== Arabidopsis thaliana RPL35A, Large ribosomal subunit protein uL29z ==

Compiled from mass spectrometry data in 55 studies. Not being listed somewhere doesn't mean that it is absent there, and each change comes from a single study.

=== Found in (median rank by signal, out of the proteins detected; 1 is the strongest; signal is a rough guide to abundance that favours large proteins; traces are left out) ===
embryo; no. 65 of 1900 (1 study)
mature pollen; no. 140 of 3700 (1 study)
seedling (Arabidopsis thaliana with Actinacidiphila bryophytorum); no. 180 of 2400 (1 study)
whole plant; no. 270 of 4600 (5 studies, 140 to 530)
seedling (Arabidopsis thaliana with Actinacidiphila cocklensis); no. 250 of 2400 (1 study)
dry seed; no. 320 of 2800 (1 study)
seed; no. 480 of 4600 (2 studies, 210 to 750)
root; no. 700 of 5700 (6 studies, 440 to 2400)
seedling; no. 590 of 3800 (13 studies, middle half 230 to 1000)
cell suspension culture; no. 660 of 4800 (1 study)
shoot; no. 710 of 5200 (4 studies, 560 to 1200)
rosette; no. 800 of 3800 (3 studies, 500 to 1200)
leaf; no. 1200 of 3000 (9 studies, middle half 630 to 1300)
cultured cells; no. 2900 of 5100 (2 studies, 2100 to 3700)

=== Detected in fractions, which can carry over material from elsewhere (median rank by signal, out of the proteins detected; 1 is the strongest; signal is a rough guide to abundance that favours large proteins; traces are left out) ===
root, plasma membrane; no. 110 of 4800 (1 study)
seed, monosomes; no. 160 of 6300 (1 study)
leaf, membranes; no. 220 of 2600 (1 study)
chloroplasts; no. 540 of 3700 (1 study)
leaf, cell wall; no. 430 of 2300 (1 study)
leaf, thylakoid membranes; no. 440 of 2000 (1 study)
seed, polysomes; no. 1500 of 6400 (1 study)

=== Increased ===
48 h vs 26 h after imbibition, in seeds of Arabidopsis thaliana Col-0: 1.6x (n=3)
72 h vs 48 h after imbibition, in seeds of Arabidopsis thaliana Col-0: 2.5x (n=3)

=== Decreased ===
8 h high light vs normal light, in deg1 mutant, in leaves of 5-week-old Arabidopsis thaliana Col-0 plants: 2.1x (n=4)
Cvi-0 vs Col-0, imbibed seeds, monosomal fraction, in seeds of Arabidopsis thaliana accession Cvi-0 vs seeds of Arabidopsis thaliana accession Col-0: 5.9x (n=3)
150 mM NaCl for 2 days vs untreated, in Col-0, in seedlings of Arabidopsis thaliana Col-0: 16x (n=3)
rof1 rof2 double mutant vs wild type, both at 22 °C, in rof1 rof2 double mutant Arabidopsis thaliana seedlings vs wild-type Arabidopsis thaliana seedlings: 1.5x (n=3)
nitrogen starvation vs control with nitrogen, in atg7 knockout, in Arabidopsis thaliana plants: 2.4x (n=4)
nitrogen starvation vs control with nitrogen, in atg8 nine-gene mutant, in Arabidopsis thaliana plants: 1.7x (n=4)

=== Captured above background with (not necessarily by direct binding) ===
UV crosslinked vs non-crosslinked oligo(dT) capture, in oligo(dT) RNA interactome capture pull-downs from leaves of mature Arabidopsis thaliana Col-0 plants: 24x (n=4)
YFP-RH3 pull-down vs untransformed control, Pst DC3000 (HopZ1a) inoculated, in anti-GFP pull-downs from leaves of adult Arabidopsis thaliana plants inoculated with Pseudomonas syringae pv. tomato DC3000 (HopZ1a): 3.4x (n=3)
3HA-FBW2 pull-down vs Col-0 control, in anti-HA immunoprecipitates from Arabidopsis thaliana seedlings: 8.5x (n=4)
3HA-FBW2 pull-down in ago1-27 mutant vs Col-0 control, in anti-HA immunoprecipitates from Arabidopsis thaliana seedlings: 13x (n=4)
RPL18 pull-down vs Col-0 control, in immunoprecipitates from total extracts of Arabidopsis thaliana seedlings: quantified only in RPL18 IP (n=2)
RPL18 pull-down vs Col-0 control, in immunoprecipitates from mitochondria-enriched fractions of Arabidopsis thaliana seedlings: quantified only in RPL18 IP (n=2)
GFP-AGO1 pull-down vs Col-0 (no GFP) control pull-down, both after 1 h at 37°C, in anti-GFP pull-downs from Arabidopsis thaliana seedlings: 14x (n=4)
TurboID-ROP6 pull-down vs TurboID-YFP alone, both mock-treated, in streptavidin pull-downs from 7-day-old Arabidopsis thaliana seedlings expressing TurboID-Venus-ROP6 vs streptavidin pull-downs from 7-day-old Arabidopsis thaliana seedlings expressing TurboID-YFP: 7x (n=3)
TurboID-ROP6 pull-down vs TurboID-YFP alone, both IAA-treated, in streptavidin pull-downs from 7-day-old Arabidopsis thaliana seedlings expressing TurboID-Venus-ROP6 vs streptavidin pull-downs from 7-day-old Arabidopsis thaliana seedlings expressing TurboID-YFP: 3.9x (n=3)